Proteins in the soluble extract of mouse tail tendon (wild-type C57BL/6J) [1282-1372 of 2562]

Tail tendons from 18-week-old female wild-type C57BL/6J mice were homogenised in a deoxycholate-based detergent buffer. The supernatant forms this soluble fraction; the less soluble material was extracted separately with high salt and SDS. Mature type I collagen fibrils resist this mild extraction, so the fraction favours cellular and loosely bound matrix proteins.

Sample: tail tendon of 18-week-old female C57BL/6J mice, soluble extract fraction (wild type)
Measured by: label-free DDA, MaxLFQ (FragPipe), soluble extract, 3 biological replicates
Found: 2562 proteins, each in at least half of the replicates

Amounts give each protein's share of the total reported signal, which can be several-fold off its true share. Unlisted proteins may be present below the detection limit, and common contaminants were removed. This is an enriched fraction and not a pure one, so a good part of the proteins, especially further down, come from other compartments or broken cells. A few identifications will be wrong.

{"rank": 1282, "symbol": "Mtor", "accession": "Q9JLN9", "name": "Serine/threonine-protein kinase mTOR", "amount (ppm)": 66, "seen in": "3/3", "usual location": "lysosome and endoplasmic reticulum"}
{"rank": 1283, "symbol": "Gda", "accession": "Q9R111", "name": "Guanine deaminase", "amount (ppm)": 66, "seen in": "3/3", "usual location": ""}
{"rank": 1284, "symbol": "Nomo1", "accession": "Q6GQT9", "name": "BOS complex subunit NOMO1", "amount (ppm)": 65, "seen in": "3/3", "usual location": "endoplasmic reticulum"}
{"rank": 1285, "symbol": "Cd99", "accession": "Q8VCN6", "name": "CD99 antigen", "amount (ppm)": 65, "seen in": "3/3", "usual location": "membrane"}
{"rank": 1286, "symbol": "Chmp4b", "accession": "Q9D8B3", "name": "Charged multivesicular body protein 4b", "amount (ppm)": 65, "seen in": "3/3", "usual location": "cytoplasm and cytosol"}
{"rank": 1287, "symbol": "Khsrp", "accession": "Q3U0V1", "name": "Far upstream element-binding protein 2", "amount (ppm)": 65, "seen in": "3/3", "usual location": "nucleus and cytoplasm"}
{"rank": 1288, "symbol": "Hibch", "accession": "Q8QZS1", "name": "3-hydroxyisobutyryl-CoA hydrolase, mitochondrial", "amount (ppm)": 65, "seen in": "3/3", "usual location": "mitochondrion"}
{"rank": 1289, "symbol": "Plscr3", "accession": "Q9JIZ9", "name": "Phospholipid scramblase 3", "amount (ppm)": 65, "seen in": "3/3", "usual location": "mitochondrion and nucleus"}
{"rank": 1290, "symbol": "Vps26c", "accession": "O35075", "name": "Vacuolar protein sorting-associated protein 26C", "amount (ppm)": 65, "seen in": "2/3", "usual location": "endosome"}
{"rank": 1291, "symbol": "Rab5b", "accession": "P61021", "name": "Ras-related protein Rab-5B", "amount (ppm)": 65, "seen in": "3/3", "usual location": "cell membrane and early endosome membrane"}
{"rank": 1292, "symbol": "Alox5ap", "accession": "P30355", "name": "Arachidonate 5-lipoxygenase-activating protein", "amount (ppm)": 65, "seen in": "3/3", "usual location": "nucleus and endoplasmic reticulum"}
{"rank": 1293, "symbol": "Srm", "accession": "Q64674", "name": "Spermidine synthase", "amount (ppm)": 65, "seen in": "3/3", "usual location": ""}
{"rank": 1294, "symbol": "Mif", "accession": "P34884", "name": "Macrophage migration inhibitory factor", "amount (ppm)": 65, "seen in": "3/3", "usual location": "secreted and cytoplasm"}
{"rank": 1295, "symbol": "Pdxk", "accession": "Q8K183", "name": "Pyridoxal kinase", "amount (ppm)": 65, "seen in": "3/3", "usual location": "cytoplasm and cytosol"}
{"rank": 1296, "symbol": "Slc25a20", "accession": "Q9Z2Z6", "name": "Mitochondrial carnitine/acylcarnitine carrier protein", "amount (ppm)": 65, "seen in": "3/3", "usual location": "mitochondrion"}
{"rank": 1297, "symbol": "Tgm2", "accession": "P21981", "name": "Protein-glutamine gamma-glutamyltransferase 2", "amount (ppm)": 65, "seen in": "3/3", "usual location": "cytoplasm and cytosol"}
{"rank": 1298, "symbol": "Apoo", "accession": "Q9DCZ4", "name": "MICOS complex subunit Mic26", "amount (ppm)": 65, "seen in": "3/3", "usual location": "mitochondrion and endoplasmic reticulum"}
{"rank": 1299, "symbol": "Cnn3", "accession": "Q9DAW9", "name": "Calponin-3", "amount (ppm)": 64, "seen in": "3/3", "usual location": ""}
{"rank": 1300, "symbol": "Scp2", "accession": "P32020", "name": "Sterol carrier protein 2", "amount (ppm)": 64, "seen in": "3/3", "usual location": "cytoplasm and peroxisome"}
{"rank": 1301, "symbol": "Snx5", "accession": "Q9D8U8", "name": "Sorting nexin-5", "amount (ppm)": 64, "seen in": "3/3", "usual location": "endosome and early endosome"}
{"rank": 1302, "symbol": "Kars1", "accession": "Q99MN1", "name": "Lysine--tRNA ligase", "amount (ppm)": 64, "seen in": "3/3", "usual location": "cytoplasm and cytosol"}
{"rank": 1303, "symbol": "Acly", "accession": "Q91V92", "name": "ATP-citrate synthase", "amount (ppm)": 64, "seen in": "3/3", "usual location": "cytoplasm and cytosol"}
{"rank": 1304, "symbol": "Ewsr1", "accession": "Q61545", "name": "RNA-binding protein EWS", "amount (ppm)": 64, "seen in": "3/3", "usual location": "nucleus and cytoplasm"}
{"rank": 1305, "symbol": "Ndufs5", "accession": "Q99LY9", "name": "NADH dehydrogenase [ubiquinone] iron-sulfur protein 5", "amount (ppm)": 64, "seen in": "3/3", "usual location": "mitochondrion"}
{"rank": 1306, "symbol": "Pcca", "accession": "Q91ZA3", "name": "Propionyl-CoA carboxylase alpha chain, mitochondrial", "amount (ppm)": 64, "seen in": "3/3", "usual location": "mitochondrion"}
{"rank": 1307, "symbol": "Dnm2", "accession": "P39054", "name": "Dynamin-2", "amount (ppm)": 64, "seen in": "3/3", "usual location": "cytoplasm and cytoskeleton"}
{"rank": 1308, "symbol": "Kctd12", "accession": "Q6WVG3", "name": "BTB/POZ domain-containing protein KCTD12", "amount (ppm)": 64, "seen in": "3/3", "usual location": "presynaptic cell membrane and postsynaptic cell membrane"}
{"rank": 1309, "symbol": "Rer1", "accession": "Q9CQU3", "name": "Protein RER1", "amount (ppm)": 64, "seen in": "3/3", "usual location": "Golgi"}
{"rank": 1310, "symbol": "Hspa4", "accession": "F7A3G2", "name": "Heat shock protein 4", "amount (ppm)": 64, "seen in": "3/3", "usual location": ""}
{"rank": 1311, "symbol": "Tm9sf4", "accession": "Q8BH24", "name": "Transmembrane 9 superfamily member 4", "amount (ppm)": 64, "seen in": "3/3", "usual location": "membrane and Golgi"}
{"rank": 1312, "symbol": "Map7d1", "accession": "A2AJI0", "name": "MAP7 domain-containing protein 1", "amount (ppm)": 64, "seen in": "3/3", "usual location": "cytoplasm and cytoskeleton"}
{"rank": 1313, "symbol": "Gmppb", "accession": "Q8BTZ7", "name": "Mannose-1-phosphate guanylyltransferase catalytic subunit beta", "amount (ppm)": 64, "seen in": "3/3", "usual location": "cytoplasm"}
{"rank": 1314, "symbol": "Anp32b", "accession": "Q9EST5", "name": "Acidic leucine-rich nuclear phosphoprotein 32 family member B", "amount (ppm)": 63, "seen in": "3/3", "usual location": "nucleus"}
{"rank": 1315, "symbol": "G3bp2", "accession": "P97379", "name": "Ras GTPase-activating protein-binding protein 2", "amount (ppm)": 63, "seen in": "3/3", "usual location": "cytoplasm and stress granule"}
{"rank": 1316, "symbol": "Dnaja1", "accession": "P63037", "name": "DnaJ homolog subfamily A member 1", "amount (ppm)": 63, "seen in": "3/3", "usual location": "membrane and cytoplasm"}
{"rank": 1317, "symbol": "Myom3", "accession": "A2ABU4", "name": "Myomesin-3", "amount (ppm)": 63, "seen in": "3/3", "usual location": "cytoplasm and myofibril"}
{"rank": 1318, "symbol": "Dync1i2", "accession": "O88487", "name": "Cytoplasmic dynein 1 intermediate chain 2", "amount (ppm)": 63, "seen in": "3/3", "usual location": "cytoplasm and cytoskeleton"}
{"rank": 1319, "symbol": "Sfxn1", "accession": "Q99JR1", "name": "Sideroflexin-1", "amount (ppm)": 63, "seen in": "3/3", "usual location": "mitochondrion"}
{"rank": 1320, "symbol": "Atp13a1", "accession": "Q9EPE9", "name": "Endoplasmic reticulum transmembrane helix translocase", "amount (ppm)": 63, "seen in": "3/3", "usual location": "endoplasmic reticulum"}
{"rank": 1321, "symbol": "Snap23", "accession": "O09044", "name": "Synaptosomal-associated protein 23", "amount (ppm)": 63, "seen in": "3/3", "usual location": "cell membrane and synapse"}
{"rank": 1322, "symbol": "Naga", "accession": "Q9QWR8", "name": "Alpha-N-acetylgalactosaminidase", "amount (ppm)": 63, "seen in": "3/3", "usual location": "lysosome"}
{"rank": 1323, "symbol": "Ctsd", "accession": "P18242", "name": "Cathepsin D", "amount (ppm)": 62, "seen in": "3/3", "usual location": "lysosome and melanosome"}
{"rank": 1324, "symbol": "Nop58", "accession": "Q6DFW4", "name": "Nucleolar protein 58", "amount (ppm)": 62, "seen in": "3/3", "usual location": "nucleus and nucleolus"}
{"rank": 1325, "symbol": "Psme1", "accession": "P97371", "name": "Proteasome activator complex subunit 1", "amount (ppm)": 62, "seen in": "3/3", "usual location": ""}
{"rank": 1326, "symbol": "Mcub", "accession": "Q810S1", "name": "Calcium uniporter regulatory subunit MCUb, mitochondrial", "amount (ppm)": 62, "seen in": "3/3", "usual location": "mitochondrion"}
{"rank": 1327, "symbol": "Pllp", "accession": "Q9DCU2", "name": "Plasmolipin", "amount (ppm)": 62, "seen in": "2/3", "usual location": "membrane and cell membrane"}
{"rank": 1328, "symbol": "Serbp1", "accession": "Q9CY58", "name": "SERPINE1 mRNA-binding protein 1", "amount (ppm)": 62, "seen in": "3/3", "usual location": "cytoplasm and nucleus"}
{"rank": 1329, "symbol": "Cdk5", "accession": "P49615", "name": "Cyclin-dependent kinase 5", "amount (ppm)": 62, "seen in": "3/3", "usual location": "nucleus and cytoplasm"}
{"rank": 1330, "symbol": "Itgb5", "accession": "O70309", "name": "Integrin beta-5", "amount (ppm)": 62, "seen in": "3/3", "usual location": "cell membrane"}
{"rank": 1331, "symbol": "Faf2", "accession": "Q3TDN2", "name": "FAS-associated factor 2", "amount (ppm)": 62, "seen in": "3/3", "usual location": "cytoplasm and lipid droplet"}
{"rank": 1332, "symbol": "Enpep", "accession": "P16406", "name": "Glutamyl aminopeptidase", "amount (ppm)": 61, "seen in": "3/3", "usual location": "cell membrane"}
{"rank": 1333, "symbol": "Eif4a3", "accession": "Q91VC3", "name": "Eukaryotic initiation factor 4A-III", "amount (ppm)": 61, "seen in": "3/3", "usual location": "nucleus and cytoplasm"}
{"rank": 1334, "symbol": "Slc2a1", "accession": "P17809", "name": "Solute carrier family 2, facilitated glucose transporter member 1", "amount (ppm)": 61, "seen in": "2/3", "usual location": "cell membrane and photoreceptor inner segment"}
{"rank": 1335, "symbol": "Strap", "accession": "Q9Z1Z2", "name": "Serine-threonine kinase receptor-associated protein", "amount (ppm)": 61, "seen in": "3/3", "usual location": "cytoplasm and nucleus"}
{"rank": 1336, "symbol": "Pdia5", "accession": "Q921X9", "name": "Protein disulfide-isomerase A5", "amount (ppm)": 61, "seen in": "3/3", "usual location": "endoplasmic reticulum"}
{"rank": 1337, "symbol": "Suox", "accession": "Q8R086", "name": "Sulfite oxidase, mitochondrial", "amount (ppm)": 61, "seen in": "3/3", "usual location": "mitochondrion"}
{"rank": 1338, "symbol": "Slc1a5", "accession": "F6REW4", "name": "Solute carrier family 1 (neutral amino acid transporter), member 5", "amount (ppm)": 61, "seen in": "3/3", "usual location": ""}
{"rank": 1339, "symbol": "Csnk2b", "accession": "P67871", "name": "Casein kinase II subunit beta", "amount (ppm)": 61, "seen in": "3/3", "usual location": "nucleus"}
{"rank": 1340, "symbol": "Dhodh", "accession": "O35435", "name": "Dihydroorotate dehydrogenase (quinone), mitochondrial", "amount (ppm)": 60, "seen in": "3/3", "usual location": "mitochondrion"}
{"rank": 1341, "symbol": "Purb", "accession": "O35295", "name": "Transcriptional regulator protein Pur-beta", "amount (ppm)": 60, "seen in": "3/3", "usual location": "nucleus"}
{"rank": 1342, "symbol": "Serping1", "accession": "P97290", "name": "Plasma protease C1 inhibitor", "amount (ppm)": 60, "seen in": "3/3", "usual location": "secreted"}
{"rank": 1343, "symbol": "Ndufc2", "accession": "Q9CQ54", "name": "NADH dehydrogenase [ubiquinone] 1 subunit C2", "amount (ppm)": 60, "seen in": "3/3", "usual location": "mitochondrion"}
{"rank": 1344, "symbol": "Mgst1", "accession": "Q91VS7", "name": "Microsomal glutathione S-transferase 1", "amount (ppm)": 60, "seen in": "3/3", "usual location": "endoplasmic reticulum and mitochondrion"}
{"rank": 1345, "symbol": "Rbbp4", "accession": "Q60972", "name": "Histone-binding protein RBBP4", "amount (ppm)": 60, "seen in": "3/3", "usual location": "nucleus and chromosome"}
{"rank": 1346, "symbol": "Myo1e", "accession": "E9Q634", "name": "Unconventional myosin-Ie", "amount (ppm)": 60, "seen in": "3/3", "usual location": "cytoplasm and cell junction"}
{"rank": 1347, "symbol": "Col18a1", "accession": "P39061", "name": "Collagen alpha-1(XVIII) chain", "amount (ppm)": 60, "seen in": "3/3", "usual location": "secreted and extracellular space"}
{"rank": 1348, "symbol": "Odr4", "accession": "Q4PJX1", "name": "Protein odr-4 homolog", "amount (ppm)": 60, "seen in": "3/3", "usual location": "membrane"}
{"rank": 1349, "symbol": "Pfkp", "accession": "Q9WUA3", "name": "ATP-dependent 6-phosphofructokinase, platelet type", "amount (ppm)": 60, "seen in": "3/3", "usual location": "cytoplasm"}
{"rank": 1350, "symbol": "Xrn2", "accession": "Q9DBR1", "name": "5'-3' exoribonuclease 2", "amount (ppm)": 60, "seen in": "2/3", "usual location": "nucleus and nucleolus"}
{"rank": 1351, "symbol": "Glo1", "accession": "Q9CPU0", "name": "Lactoylglutathione lyase", "amount (ppm)": 60, "seen in": "3/3", "usual location": ""}
{"rank": 1352, "symbol": "Cald1", "accession": "E9QA15", "name": "Caldesmon 1", "amount (ppm)": 60, "seen in": "3/3", "usual location": ""}
{"rank": 1353, "symbol": "Eps15", "accession": "P42567", "name": "Epidermal growth factor receptor substrate 15", "amount (ppm)": 59, "seen in": "3/3", "usual location": "cytoplasm and cell membrane"}
{"rank": 1354, "symbol": "Uba2", "accession": "Q9Z1F9", "name": "SUMO-activating enzyme subunit 2", "amount (ppm)": 59, "seen in": "3/3", "usual location": "cytoplasm and nucleus"}
{"rank": 1355, "symbol": "Mpdu1", "accession": "Q9R0Q9", "name": "Mannose-P-dolichol utilization defect 1 protein", "amount (ppm)": 59, "seen in": "3/3", "usual location": "membrane"}
{"rank": 1356, "symbol": "Abi1", "accession": "Q8CBW3", "name": "Abl interactor 1", "amount (ppm)": 59, "seen in": "3/3", "usual location": "cytoplasm and nucleus"}
{"rank": 1357, "symbol": "Cygb", "accession": "Q9CX80", "name": "Cytoglobin", "amount (ppm)": 59, "seen in": "3/3", "usual location": "cytoplasm and nucleus"}
{"rank": 1358, "symbol": "Golga2", "accession": "Q921M4", "name": "Golgin subfamily A member 2", "amount (ppm)": 59, "seen in": "3/3", "usual location": "Golgi and endoplasmic reticulum"}
{"rank": 1359, "symbol": "Pals2", "accession": "Q9JLB0", "name": "Protein PALS2", "amount (ppm)": 59, "seen in": "3/3", "usual location": "membrane"}
{"rank": 1360, "symbol": "Ppp1ca", "accession": "P62137", "name": "Serine/threonine-protein phosphatase PP1-alpha catalytic subunit", "amount (ppm)": 59, "seen in": "3/3", "usual location": "cytoplasm and nucleus"}
{"rank": 1361, "symbol": "Gpc1", "accession": "Q9QZF2", "name": "Glypican-1", "amount (ppm)": 59, "seen in": "3/3", "usual location": "cell membrane and endosome"}
{"rank": 1362, "symbol": "Arl5a", "accession": "Q80ZU0", "name": "ADP-ribosylation factor-like protein 5A", "amount (ppm)": 59, "seen in": "3/3", "usual location": ""}
{"rank": 1363, "symbol": "Appl1", "accession": "Q8K3H0", "name": "DCC-interacting protein 13-alpha", "amount (ppm)": 59, "seen in": "3/3", "usual location": "early endosome membrane and nucleus"}
{"rank": 1364, "symbol": "Steap3", "accession": "Q8CI59", "name": "Metalloreductase STEAP3", "amount (ppm)": 59, "seen in": "3/3", "usual location": "endosome membrane"}
{"rank": 1365, "symbol": "Ugdh", "accession": "O70475", "name": "UDP-glucose 6-dehydrogenase", "amount (ppm)": 59, "seen in": "3/3", "usual location": ""}
{"rank": 1366, "symbol": "Ralb", "accession": "Q9JIW9", "name": "Ras-related protein Ral-B", "amount (ppm)": 59, "seen in": "3/3", "usual location": "cell membrane and midbody"}
{"rank": 1367, "symbol": "Mical1", "accession": "Q8VDP3", "name": "[F-actin]-monooxygenase MICAL1", "amount (ppm)": 58, "seen in": "3/3", "usual location": "cytoplasm and cytoskeleton"}
{"rank": 1368, "symbol": "Ech1", "accession": "O35459", "name": "Delta(3,5)-Delta(2,4)-dienoyl-CoA isomerase, mitochondrial", "amount (ppm)": 58, "seen in": "2/3", "usual location": "mitochondrion and peroxisome"}
{"rank": 1369, "symbol": "Pon1", "accession": "P52430", "name": "Serum paraoxonase/arylesterase 1", "amount (ppm)": 58, "seen in": "3/3", "usual location": "secreted and extracellular space"}
{"rank": 1370, "symbol": "Mtnd5", "accession": "P03921", "name": "NADH-ubiquinone oxidoreductase chain 5", "amount (ppm)": 58, "seen in": "3/3", "usual location": "mitochondrion"}
{"rank": 1371, "symbol": "Hmgcl", "accession": "P38060", "name": "Hydroxymethylglutaryl-CoA lyase, mitochondrial", "amount (ppm)": 58, "seen in": "3/3", "usual location": "mitochondrion and peroxisome"}
{"rank": 1372, "symbol": "Acads", "accession": "Q07417", "name": "Short-chain specific acyl-CoA dehydrogenase, mitochondrial", "amount (ppm)": 58, "seen in": "3/3", "usual location": "mitochondrion"}